Title: citF – Citrate lyase alpha chain, Escherichia coli

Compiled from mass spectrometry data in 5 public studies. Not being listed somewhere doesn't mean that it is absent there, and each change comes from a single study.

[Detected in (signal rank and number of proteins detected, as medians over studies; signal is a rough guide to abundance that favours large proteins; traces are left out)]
- cultured cells (Escherichia coli with Eggerthella lenta) — rank 520 of 1300 (1 study)
- biofilm — rank 1100 of 2400 (1 study)

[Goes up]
- fur deletion vs wild type, anaerobic growth [uropathogenic Escherichia coli CFT073 cells grown in MOPS glucose minimal medium]: 2.3x (n=3)
- aerobic vs anaerobic growth, wild type [Escherichia coli K-12 MG1655 cells grown in MOPS glucose minimal medium]: 12x (n=3)
- nitroxoline-resistant mutant M7 vs wild type [Escherichia coli ATCC 25922 grown to early stationary phase in Mueller-Hinton broth]: 1.7x (n=4)

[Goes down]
- aerobic vs anaerobic growth, wild type [uropathogenic Escherichia coli CFT073 cells grown in MOPS glucose minimal medium]: 440x (n=3)
- corramycin (0.125x MIC) vs DMSO [Escherichia coli ATCC 25922 cells grown in LB to early stationary phase]: 2.4x (n=4)